# Gallus gallus RSBN1L (Uncharacterized protein)

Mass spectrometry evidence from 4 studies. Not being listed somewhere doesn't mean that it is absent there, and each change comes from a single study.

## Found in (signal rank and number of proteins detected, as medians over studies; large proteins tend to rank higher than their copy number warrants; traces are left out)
  bursa of Fabricius (Gallus gallus with Reticuloendotheliosis virus): #2100 of 5600 (1 study)
  DT40 cells: #3000 of 6100 (1 study)

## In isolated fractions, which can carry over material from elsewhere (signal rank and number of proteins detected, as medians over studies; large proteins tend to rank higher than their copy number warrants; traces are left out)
  DT40 cells, chromatin: #1500 of 5700 (1 study)

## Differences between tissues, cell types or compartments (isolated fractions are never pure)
  migrasomes (collagen) vs cell body — Gallus gallus embryo cells — 1.7× lower (n=3)
  migrasomes (trypsin) vs cell body — Gallus gallus embryo cells — 1.4× lower (n=2)